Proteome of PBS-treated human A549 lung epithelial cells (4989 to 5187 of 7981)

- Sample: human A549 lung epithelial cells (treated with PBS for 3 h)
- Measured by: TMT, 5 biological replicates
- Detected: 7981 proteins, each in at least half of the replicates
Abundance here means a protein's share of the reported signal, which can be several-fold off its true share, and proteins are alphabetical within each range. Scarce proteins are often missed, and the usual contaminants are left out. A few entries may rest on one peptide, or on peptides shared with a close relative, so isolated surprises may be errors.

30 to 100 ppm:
- A8K6D6
- AK6 (Adenylate kinase isoenzyme 6)
- ANGEL2 (Protein angel homolog 2)
- AP2S1 (AP-2 complex subunit sigma)
- ASPM (Abnormal spindle-like microcephaly-associated protein)
- ATAD5 (ATPase family AAA domain-containing protein 5)
- BICC1 (Protein bicaudal C homolog 1)
- BORCS6 (BLOC-1-related complex subunit 6)
- BTBD10 (BTB/POZ domain-containing protein 10)
- CAPG (Macrophage-capping protein)
- CDR2L (Cerebellar degeneration-related protein 2-like)
- CFAP20 (Cilia- and flagella-associated protein 20)
- COMMD2 (COMM domain-containing protein 2)
- CUEDC1 (CUE domain-containing protein 1)
- DHRS7B (Dehydrogenase/reductase SDR family member 7B)
- DNAL1 (Dynein axonemal light chain 1)
- DUSP11 (RNA/RNP complex-1-interacting phosphatase)
- EEF2KMT (Protein-lysine N-methyltransferase EEF2KMT)
- EEFSEC (Selenocysteine-specific elongation factor)
- EFR3A (Protein EFR3 homolog A)
- EIF2AK4 (eIF-2-alpha kinase GCN2)
- FAM120B (Constitutive coactivator of peroxisome proliferator-activated receptor gamma)
- FAM20B (Glycosaminoglycan xylosylkinase)
- FARS2 (Phenylalanine--tRNA ligase, mitochondrial)
- FBXO28 (F-box only protein 28)
- FPGT (Fucose-1-phosphate guanylyltransferase)
- FUNDC2 (FUN14 domain-containing protein 2)
- GFER (FAD-linked sulfhydryl oxidase ALR)
- GK (Glycerol kinase)
- GPBP1 (Vasculin)
- hsa:23429
- hsa:572
- ISG15 (Ubiquitin-like protein ISG15)
- KCMF1 (E3 ubiquitin-protein ligase KCMF1)
- LHPP (Phospholysine phosphohistidine inorganic pyrophosphate phosphatase)
- LRCH1 (Leucine-rich repeat and calponin homology domain-containing protein 1)
- LYSMD2 (LysM and putative peptidoglycan-binding domain-containing protein 2)
- MACO1 (Macoilin)
- MAP3K7 (Mitogen-activated protein kinase kinase kinase 7)
- MAP4K3 (Mitogen-activated protein kinase kinase kinase kinase 3)
- MCM10 (Protein MCM10 homolog)
- MEIS2 (Homeobox protein Meis2)
- MGST3 (Glutathione S-transferase 3, mitochondrial)
- MMAA (Methylmalonic aciduria type A protein, mitochondrial)
- MNX1 (Motor neuron and pancreas homeobox protein 1)
- MTARC2 (Mitochondrial amidoxime reducing component 2)
- NCAPG2 (Condensin-2 complex subunit G2)
- NR2F2 (COUP transcription factor 2)
- NSMCE1 (Non-structural maintenance of chromosomes element 1 homolog)
- OSTC (Oligosaccharyltransferase complex subunit OSTC)
- PARVB (Beta-parvin)
- PDE6D (Retinal rod rhodopsin-sensitive cGMP 3',5'-cyclic phosphodiesterase subunit delta)
- PECR (Peroxisomal trans-2-enoyl-CoA reductase)
- PIK3R1 (Phosphatidylinositol 3-kinase regulatory subunit alpha)
- PLXNA1 (Plexin-A1)
- PYURF (Protein preY, mitochondrial)
- RPS29 (Small ribosomal subunit protein uS14)
- SELENBP1 (Methanethiol oxidase)
- SFXN4 (Sideroflexin-4)
- SNIP1 (Smad nuclear-interacting protein 1)
- SNX11 (Sorting nexin-11)
- SPA17 (Sperm surface protein Sp17)
- SREBF1 (Sterol regulatory element-binding protein 1)
- SRGN (Serglycin)
- STEAP1 (STEAP1 protein)
- STK38L (Serine/threonine-protein kinase 38-like)
- STX2 (Syntaxin-2)
- SURF1 (Surfeit locus protein 1)
- TMEM205 (Transmembrane protein 205)
- TMEM209 (Transmembrane protein 209)
- TMEM33 (Transmembrane protein 33)
- TPRN (Taperin)
- TRPA1 (Transient receptor potential cation channel subfamily A member 1)
- UQCC1 (Ubiquinol-cytochrome c reductase complex assembly factor 1)
- USP28 (Ubiquitin carboxyl-terminal hydrolase 28)
- WWOX (WW domain-containing oxidoreductase)
- WWP2 (NEDD4-like E3 ubiquitin-protein ligase WWP2)
- XYLB (Xylulose kinase)
- ZBTB11 (Zinc finger and BTB domain-containing protein 11)

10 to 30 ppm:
- A2RRM9
- A4D1G0
- A6NMT0
- ACOX3 (Peroxisomal acyl-coenzyme A oxidase 3)
- ANKS1A (Ankyrin repeat and SAM domain-containing protein 1A)
- ARID4A (AT-rich interactive domain-containing protein 4A)
- ARIH2 (E3 ubiquitin-protein ligase ARIH2)
- ASCC2 (Activating signal cointegrator 1 complex subunit 2)
- ATG13 (Autophagy-related protein 13)
- ATG5 (Autophagy protein 5)
- ATM (Serine-protein kinase ATM)
- ATRIP (ATR-interacting protein)
- B2M (Beta-2-microglobulin)
- B4GALT1 (Beta-1,4-galactosyltransferase 1)
- BUB1 (Mitotic checkpoint serine/threonine-protein kinase BUB1)
- C1orf52 (UPF0690 protein C1orf52)
- C2orf68 (UPF0561 protein C2orf68)
- CCDC174 (Coiled-coil domain-containing protein 174)
- CCPG1 (Cell cycle progression protein 1)
- CENPS (Centromere protein S)
- CHLSN (Protein cholesin)
- CISD3 (CDGSH iron-sulfur domain-containing protein 3, mitochondrial)
- CLYBL (Citramalyl-CoA lyase, mitochondrial)
- CYBA (Cytochrome b-245 light chain)
- D3DQP5
- DGKA (Diacylglycerol kinase alpha)
- DHX34 (Probable ATP-dependent RNA helicase DHX34)
- DIAPH3 (Protein diaphanous homolog 3)
- DTNBP1 (Dysbindin)
- ENDOD1 (Endonuclease domain-containing 1 protein)
- EXO1 (Exonuclease 1)
- F5GYA4
- FBXW11 (F-box/WD repeat-containing protein 11)
- FGD4 (FYVE, RhoGEF and PH domain-containing protein 4)
- FIGNL1 (Fidgetin-like protein 1)
- HAUS5 (HAUS augmin-like complex subunit 5)
- HIKESHI (Protein Hikeshi)
- hsa:200186
- hsa:283989
- hsa:29080
- hsa:63931
- hsa:9553
- IL6ST (Interleukin-6 receptor subunit beta)
- INO80B (INO80 complex subunit B)
- INTS2 (Integrator complex subunit 2)
- IPO11 (Importin-11)
- IRAK1 (Interleukin-1 receptor-associated kinase 1)
- KATNB1 (Katanin p80 WD40 repeat-containing subunit B1)
- KDM4A (Lysine-specific demethylase 4A)
- KHNYN (Protein KHNYN)
- KIF13A (Kinesin-like protein KIF13A)
- LAMTOR3 (Ragulator complex protein LAMTOR3)
- LRIF1 (Ligand-dependent nuclear receptor-interacting factor 1)
- LZTS2 (Leucine zipper putative tumor suppressor 2)
- MADD (MAP kinase-activating death domain protein)
- MALT1 (Mucosa-associated lymphoid tissue lymphoma translocation protein 1)
- MCFD2 (Multiple coagulation factor deficiency protein 2)
- MCUR1 (Mitochondrial calcium uniporter regulator 1)
- MED18 (Mediator of RNA polymerase II transcription subunit 18)
- MIF4GD (MIF4G domain-containing protein)
- MINDY3 (Ubiquitin carboxyl-terminal hydrolase MINDY-3)
- MLLT10 (Protein AF-10)
- MLST8 (Target of rapamycin complex subunit LST8)
- MOCOS (Molybdenum cofactor sulfurase)
- MPDU1 (Mannose-P-dolichol utilization defect 1 protein)
- MRNIP (MRN complex-interacting protein)
- MTFR1 (Mitochondrial fission regulator 1)
- MTM1 (Myotubularin)
- MTRR (Methionine synthase reductase)
- MTX3 (Metaxin-3)
- MYBL2 (Myb-related protein B)
- NAB1 (NGFI-A-binding protein 1)
- NAB2 (NGFI-A-binding protein 2)
- NDUFA11 (NADH dehydrogenase [ubiquinone] 1 alpha subcomplex subunit 11)
- NDUFV3 (NADH dehydrogenase [ubiquinone] flavoprotein 3, mitochondrial)
- NGLY1 (Peptide-N(4)-(N-acetyl-beta-glucosaminyl)asparagine amidase)
- NKAPD1 (Uncharacterized protein NKAPD1)
- NOL3 (Nucleolar protein 3)
- NUDT16 (U8 snoRNA-decapping enzyme)
- NUF2 (Kinetochore protein Nuf2)
- ODF2 (Outer dense fiber protein 2)
- OMG (Oligodendrocyte-myelin glycoprotein)
- OVCA2 (Esterase OVCA2)
- OXLD1 (Oxidoreductase-like domain-containing protein 1)
- POLR2K (DNA-directed RNA polymerases I, II, and III subunit RPABC4)
- POMK (Protein O-mannose kinase)
- PPP2R2D (Serine/threonine-protein phosphatase 2A 55 kDa regulatory subunit B delta isoform)
- PSMC3IP (Homologous-pairing protein 2 homolog)
- PUS10 (tRNA pseudouridine synthase Pus10)
- RAB23 (Ras-related protein Rab-23)
- RASSF7 (Ras association domain-containing protein 7)
- RDH14 (Retinol dehydrogenase 14)
- RIGI (Antiviral innate immune response receptor RIG-I)
- SAMD1 (Sterile alpha motif domain-containing protein 1)
- SCAMP2 (Secretory carrier-associated membrane protein 2)
- SEPTIN5 (Septin-5)
- SLC39A6 (Zinc transporter ZIP6)
- SMYD3 (Histone-lysine N-methyltransferase SMYD3)
- SNAPC4 (snRNA-activating protein complex subunit 4)
- ST7 (Suppressor of tumorigenicity 7 protein)
- STK39 (STE20/SPS1-related proline-alanine-rich protein kinase)
- STX16 (Syntaxin-16)
- TBC1D10A (TBC1 domain family member 10A)
- TBX3 (T-box transcription factor TBX3)
- TCF3 (Transcription factor E2-alpha)
- TCIRG1 (V-type proton ATPase 116 kDa subunit a 3)
- TFDP1 (Transcription factor Dp-1)
- TNPO2 (Transportin-2)
- TRAPPC2L (Trafficking protein particle complex subunit 2-like protein)
- TRIM24 (Transcription intermediary factor 1-alpha)
- TRIM41 (E3 ubiquitin-protein ligase TRIM41)
- TRMU (Mitochondrial tRNA-specific 2-thiouridylase 1)
- TRUB2 (Pseudouridylate synthase TRUB2, mitochondrial)
- UBE2F (NEDD8-conjugating enzyme UBE2F)
- USP22 (Ubiquitin carboxyl-terminal hydrolase 22)
- VARS2 (Valine--tRNA ligase, mitochondrial)
- XPC (DNA repair protein complementing XP-C cells)
- ZFP91 (E3 ubiquitin-protein ligase ZFP91)
- ZNF444 (Zinc finger protein 444)
- ZNF644 (Zinc finger protein 644)